PA3669 DUF4340 domain-containing protein, Pseudomonas aeruginosa [Q9HXX1]

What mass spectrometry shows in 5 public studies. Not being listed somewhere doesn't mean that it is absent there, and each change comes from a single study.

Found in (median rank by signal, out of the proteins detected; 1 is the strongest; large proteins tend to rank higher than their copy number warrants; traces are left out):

cultured cells (Pseudomonas aeruginosa with Pseudomonas phage WCHPA-P1): rank 1900 of 3400 (1 study)
cultured cells: rank 2200 of 3800 (4 studies, 1900 to 2400)

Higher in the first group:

carbenicillin (4 h) vs untreated 4 h control, in Pseudomonas aeruginosa clinical isolate LESB58 grown in cation-adjusted Mueller-Hinton broth: 2.7-fold (n=4)